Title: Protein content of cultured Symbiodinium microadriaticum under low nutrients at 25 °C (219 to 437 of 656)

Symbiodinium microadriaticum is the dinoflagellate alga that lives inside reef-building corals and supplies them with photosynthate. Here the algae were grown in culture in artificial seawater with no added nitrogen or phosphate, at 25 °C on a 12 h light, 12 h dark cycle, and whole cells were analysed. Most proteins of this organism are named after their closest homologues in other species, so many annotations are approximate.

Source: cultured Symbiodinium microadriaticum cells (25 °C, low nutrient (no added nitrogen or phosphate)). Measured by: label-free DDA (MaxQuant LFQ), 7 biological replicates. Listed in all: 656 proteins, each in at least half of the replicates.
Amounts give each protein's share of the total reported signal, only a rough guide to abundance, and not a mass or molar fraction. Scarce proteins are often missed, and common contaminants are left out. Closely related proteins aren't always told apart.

AK812_SmicGene13469, Cytochrome c [0.081%]
AK812_SmicGene30399, Zinc-type alcohol dehydrogenase-like protein [0.081%]
gapA, Glyceraldehyde-3-phosphate dehydrogenase 1 [0.08%]
AK812_SmicGene40379, Uncharacterized protein [0.08%]
DNAH5, Dynein heavy chain 5, axonemal [0.08%]
tufB, Elongation factor Tu-B [0.08%]
unc-22, Twitchin [0.08%]
AK812_SmicGene39834, mRNA-decapping enzyme-like protein [0.08%]
AK812_SmicGene12866, RRM domain-containing protein [0.079%]
pksL, Polyketide synthase PksL [0.079%]
C14B9.2, Protein disulfide-isomerase [0.078%]
groL1, 60 kDa chaperonin 1 [0.077%]
SF3A1, Splicing factor 3A subunit 1 [0.077%]
FKBP65, Peptidylprolyl isomerase [0.077%]
AK812_SmicGene28192, Uncharacterized protein [0.077%]
mco, Multicopper oxidase mco [0.075%]
AK812_SmicGene36000, Photosystem II Psb31 protein domain-containing protein [0.075%]
AK812_SmicGene12814, Retrovirus-related Pol polyprotein from transposon TNT 1-94 [0.075%]
nipblb, Nipped-B-like protein B [0.075%]
SNRPA1, U2 small nuclear ribonucleoprotein A [0.074%]
AK812_SmicGene33070, Uncharacterized protein [0.074%]
AK812_SmicGene25299, Oryzain alpha chain [0.074%]
AK812_SmicGene10940, Uncharacterized protein [0.074%]
Flavodoxin, Flavodoxin [0.074%]
oxdD, Oxalate decarboxylase OxdD [0.073%]
SVOP, Synaptic vesicle 2-related protein [0.073%]
ANK1, Ankyrin-1 [0.073%]
Dync1h1, Cytoplasmic dynein 1 heavy chain 1 [0.073%]
rplP, 50S ribosomal protein L16 [0.072%]
AK812_SmicGene47248, Uncharacterized protein [0.072%]
AK812_SmicGene19269, Uncharacterized protein [0.071%]
atpH, ATP synthase subunit delta [0.071%]
snrpd3, Small nuclear ribonucleoprotein Sm D3 [0.071%]
AK812_SmicGene24235, Uncharacterized protein [0.07%]
AK812_SmicGene34812, Uncharacterized protein [0.07%]
AK812_SmicGene19201, Pentatricopeptide repeat-containing protein, mitochondrial [0.07%]
AK812_SmicGene30929, Uncharacterized protein [0.07%]
AK812_SmicGene3450, Uncharacterized protein [0.07%]
AK812_SmicGene15322, Sedoheptulose-1,7-bisphosphatase, chloroplastic [0.069%]
AK812_SmicGene44431, Uncharacterized protein [0.069%]
AK812_SmicGene31202, Protein kinase domain-containing protein [0.069%]
HNRNPUL1, Heterogeneous nuclear ribonucleoprotein U-like protein 1 [0.069%]
GDCSH, Glycine cleavage system H protein, mitochondrial [0.068%]
mph1, Serine/threonine-protein kinase mph1 [0.068%]
AK812_SmicGene18162, Ubiquitin-like domain-containing protein [0.068%]
AK812_SmicGene4334, DEAD-box ATP-dependent RNA helicase 56 [0.068%]
VAPB, V-type proton ATPase subunit B [0.068%]
RPS18, 40S ribosomal protein S18 [0.068%]
Ppp1r12b, Protein phosphatase 1 regulatory subunit 12B [0.067%]
Ssna1, Sjoegren syndrome nuclear autoantigen 1-like [0.067%]
Amacr, Alpha-methylacyl-CoA racemase [0.067%]
RAB34, Ras-related protein Rab-34 [0.067%]
AK812_SmicGene44789, Uncharacterized protein [0.066%]
CCP1, Cytochrome c peroxidase, mitochondrial [0.066%]
AK812_SmicGene26567, Phosphoribulokinase [0.066%]
AK812_SmicGene39445, Uncharacterized protein [0.065%]
AK812_SmicGene19844, Uncharacterized protein [0.064%]
amtB, Ammonium transporter 2 [0.064%]
TTC28, Tetratricopeptide repeat protein 28 [0.064%]
dcsD, O-ureido-L-serine synthase [0.063%]
RPS6, 40S ribosomal protein S6 [0.063%]
PETH, Ferredoxin--NADP reductase, cyanelle [0.062%]
AK812_SmicGene19883, MATH and LRR domain-containing protein [0.062%]
NOP5-1, Putative nucleolar protein 5-1 [0.062%]
AK812_SmicGene9666, Eukaryotic translation initiation factor 5A-1 [0.062%]
Sf3b3, Splicing factor 3B subunit 3 [0.062%]
AK812_SmicGene46733, Light-harvesting complex I LH38 protein [0.062%]
AK812_SmicGene5942, Uncharacterized protein [0.062%]
Pdia6, Protein disulfide-isomerase A6 [0.062%]
GSA1, Glutamate-1-semialdehyde 2,1-aminomutase 1, chloroplastic [0.062%]
AK812_SmicGene31710, Uncharacterized protein [0.062%]
AK812_SmicGene22615, EF-hand domain-containing protein [0.061%]
magoh, Protein mago nashi-like [0.061%]
hspD, Heat shock cognate 90 kDa protein [0.061%]
ackA, Probable acetate kinase [0.061%]
SDH1, Succinate dehydrogenase [ubiquinone] flavoprotein subunit, mitochondrial [0.061%]
AK812_SmicGene43901, Uncharacterized protein [0.06%]
ftsH3, ATP-dependent zinc metalloprotease FtsH 3 [0.06%]
NNT, NAD(P) transhydrogenase, mitochondrial [0.06%]
aceE, Pyruvate dehydrogenase E1 component [0.06%]
yiaY, Putative alcohol dehydrogenase [0.06%]
fusA2, Elongation factor G, mitochondrial [0.059%]
AK812_SmicGene29209, Uncharacterized protein [0.059%]
EFTUD2, 116 kDa U5 small nuclear ribonucleoprotein component [0.058%]
pma-1, Plasma membrane ATPase [0.058%]
AK812_SmicGene26040, Uncharacterized protein [0.057%]
Arsb, Arylsulfatase B [0.057%]
AK812_SmicGene7892, Putative peptidase C1-like protein [0.057%]
AK812_SmicGene21627, ADP,ATP carrier protein [0.057%]
AK812_SmicGene32853, Uncharacterized protein [0.056%]
aifB, Apoptosis-inducing factor-like B [0.056%]
AMT1-3, Ammonium transporter 1 member 3 [0.056%]
vatE, V-type proton ATPase subunit E [0.056%]
Prpf8, Pre-mRNA-processing-splicing factor 8 [0.056%]
AK812_SmicGene20532, Uncharacterized protein [0.056%]
Fam135a, Protein FAM135A [0.055%]
CPN21, 20 kDa chaperonin, chloroplastic [0.055%]
tkt, Transketolase [0.055%]
hmgA, 3-hydroxy-3-methylglutaryl-coenzyme A reductase [0.055%]
Vha26, V-type proton ATPase subunit E [0.055%]
AK812_SmicGene19795, Heterokaryon incompatibility domain-containing protein [0.055%]
AK812_SmicGene18883, Putative phosphoglucomutase, cytoplasmic 1 [0.055%]
AK812_SmicGene41711, Uncharacterized protein [0.055%]
AK812_SmicGene37334, Uncharacterized protein [0.055%]
AK812_SmicGene36619, Thylakoid lumenal protein, chloroplastic [0.054%]
DTC, Mitochondrial dicarboxylate/tricarboxylate transporter DTC [0.054%]
AK812_SmicGene35030, Uncharacterized protein [0.054%]
AK812_SmicGene15603, Uncharacterized protein [0.053%]
AK812_SmicGene2272, Uncharacterized protein [0.053%]
AK812_SmicGene47873, Uncharacterized protein [0.053%]
rotA, Peptidyl-prolyl cis-trans isomerase [0.053%]
ypfD, 30S ribosomal protein S1-like [0.053%]
psaF, Photosystem I reaction center subunit III [0.052%]
AK812_SmicGene33548, Uncharacterized protein [0.052%]
vatF, V-type proton ATPase subunit F [0.052%]
Psma5, Proteasome endopeptidase complex [0.052%]
ppi, Peptidyl-prolyl cis-trans isomerase [0.052%]
BIG2, Brefeldin A-inhibited guanine nucleotide-exchange protein 2 [0.052%]
RPL21A, 60S ribosomal protein L21-1 [0.052%]
cspJ, Cold shock-like protein CspJ [0.051%]
AK812_SmicGene2350, Uncharacterized protein [0.051%]
rpl-27a, 60S ribosomal protein L27a [0.051%]
csp, Cold shock-like protein [0.051%]
AK812_SmicGene22262, Putative NADPH:quinone oxidoreductase 1 [0.051%]
AK812_SmicGene42358, Uncharacterized protein [0.05%]
katG1, D-aminoacyl-tRNA deacylase [0.05%]
AK812_SmicGene44650, Uncharacterized protein [0.05%]
AK812_SmicGene25972, DUF6827 domain-containing protein [0.05%]
SLC25A1, Tricarboxylate transport protein, mitochondrial [0.05%]
AK812_SmicGene20018, Cytochrome b-c1 complex subunit Rieske, mitochondrial [0.05%]
YPTV4, GTP-binding protein yptV4 [0.049%]
icd2, Isocitrate dehydrogenase [0.049%]
AK812_SmicGene39681, Uncharacterized protein [0.049%]
P2RX4, p2X purinoceptor 4 [0.049%]
RPS7, 40S ribosomal protein S7 [0.048%]
CanA1, Serine/threonine-protein phosphatase [0.048%]
cysK, Cysteine synthase [0.048%]
Pdia3, Protein disulfide-isomerase A3 [0.048%]
PGK1, Phosphoglycerate kinase [0.048%]
PAP9, Putative plastid-lipid-associated protein 9, chloroplastic [0.048%]
AK812_SmicGene8331, Putative phosphoglucomutase, cytoplasmic 2 [0.048%]
AK812_SmicGene23117, Uncharacterized protein [0.048%]
FKBP12, Peptidylprolyl isomerase [0.047%]
AK812_SmicGene29013, Uncharacterized protein [0.047%]
Rplp2, 60S acidic ribosomal protein P2 [0.047%]
clpB, Chaperone protein ClpB [0.046%]
ESS1, Peptidyl-prolyl cis-trans isomerase ESS1 [0.046%]
AK812_SmicGene35598, Uncharacterized protein [0.046%]
AK812_SmicGene37548, Uncharacterized protein [0.045%]
AK812_SmicGene27426, Putative glycosyl hydrolase C11E10.09c [0.045%]
ZIFL1, Protein ZINC INDUCED FACILITATOR-LIKE 1 [0.044%]
ispH, 4-hydroxy-3-methylbut-2-enyl diphosphate reductase [0.044%]
rsmF, Ribosomal RNA small subunit methyltransferase F [0.044%]
AK812_SmicGene25463, PDZ domain-containing protein [0.043%]
AK812_SmicGene31329, Uncharacterized protein [0.043%]
AK812_SmicGene43184, Putative glycosyltransferase [0.043%]
RPS3C, 40S ribosomal protein S3-3 [0.042%]
RPS16A, 40S ribosomal protein S16-1 [0.042%]
AK812_SmicGene3618, Uncharacterized protein [0.042%]
AK812_SmicGene10887, RRM domain-containing protein [0.042%]
AK812_SmicGene2685, Uncharacterized protein [0.042%]
AK812_SmicGene14574, Uncharacterized protein [0.042%]
AK812_SmicGene48342, Uncharacterized protein [0.041%]
AK812_SmicGene12782, Uncharacterized protein [0.041%]
AK812_SmicGene38747, Pentatricopeptide repeat-containing protein, chloroplastic [0.041%]
AK812_SmicGene48397, Uncharacterized protein [0.041%]
tsf, Elongation factor Ts, mitochondrial [0.04%]
RABA2A, Ras-related protein RABA2a [0.04%]
AK812_SmicGene37846, Uncharacterized protein [0.039%]
AK812_SmicGene20198, Uncharacterized protein [0.039%]
RPS9B, 40S ribosomal protein S9-1 [0.039%]
RBMS2, RNA-binding motif, single-stranded-interacting protein 2 [0.038%]
NDB1, External alternative NAD(P)H-ubiquinone oxidoreductase B1, mitochondrial [0.038%]
RPS8, 40S ribosomal protein S8 [0.038%]
Parp12, Poly [ADP-ribose] polymerase [0.038%]
pgl, 6-phosphogluconolactonase [0.037%]
PAPP5, Serine/threonine-protein phosphatase [0.037%]
CLPC1, Chaperone protein ClpC1, chloroplastic [0.037%]
grsT, Gramicidin S biosynthesis protein GrsT [0.037%]
AK812_SmicGene30756, STI1-like protein [0.036%]
UKL1, Uridine kinase [0.036%]
SEP2, Protein disulfide-isomerase-like protein EhSep2 [0.036%]
CYP27A1, Sterol 26-hydroxylase, mitochondrial [0.036%]
pntA, NAD(P) transhydrogenase subunit alpha [0.036%]
AK812_SmicGene14413, Uncharacterized protein [0.036%]
R1, Peptidylprolyl isomerase [0.036%]
AK812_SmicGene45037, Uncharacterized protein [0.036%]
YCR090C, UPF0587 protein [0.035%]
APX1, L-ascorbate peroxidase 1, cytosolic [0.035%]
AK812_SmicGene12140, PKS/mFAS DH domain-containing protein [0.035%]
ilvC, Ketol-acid reductoisomerase [0.035%]
fabG, 3-oxoacyl-[acyl-carrier-protein] reductase FabG [0.035%]
sym-2, RNA-binding protein sym-2 [0.035%]
DUR3, Urea-proton symporter DUR3 [0.035%]
AK812_SmicGene22784, Uncharacterized protein [0.035%]
atpD, ATP synthase subunit delta, chloroplastic [0.035%]
xylA, Xylose isomerase [0.035%]
mug40, DNA polymerase kappa [0.034%]
gadB, Glutamate decarboxylase beta [0.034%]
NUDT12, Peroxisomal NADH pyrophosphatase NUDT12 [0.034%]
argG, Argininosuccinate synthase [0.034%]
RH56, DEAD-box ATP-dependent RNA helicase 56 [0.034%]
AK812_SmicGene6977, SAP domain-containing protein [0.034%]
ADK-B, Adenylate kinase B [0.034%]
PDF1A, Peptide deformylase 1A, chloroplastic [0.033%]
PP5, Serine/threonine-protein phosphatase [0.033%]
AK812_SmicGene27441, Uncharacterized protein [0.033%]
ADK1, Adenosine kinase 1 [0.033%]
cbhB, Putative 1,4-beta-D-glucan cellobiohydrolase B [0.033%]
AK812_SmicGene39688, PPM-type phosphatase domain-containing protein [0.033%]
AK812_SmicGene34889, Uncharacterized protein [0.032%]
AK812_SmicGene37148, Uncharacterized protein, chloroplastic [0.032%]
AK812_SmicGene22673, Uncharacterized protein [0.032%]
AK812_SmicGene41075, Uncharacterized protein [0.032%]
YARS, Tyrosine--tRNA ligase [0.031%]
VDE1, Violaxanthin de-epoxidase, chloroplastic [0.031%]
AK812_SmicGene5215, Putative 5(3)-deoxyribonucleotidase [0.031%]
COX5B-1, Cytochrome c oxidase subunit 5b-1, mitochondrial [0.031%]
AK812_SmicGene29932, EF-hand domain-containing protein [0.031%]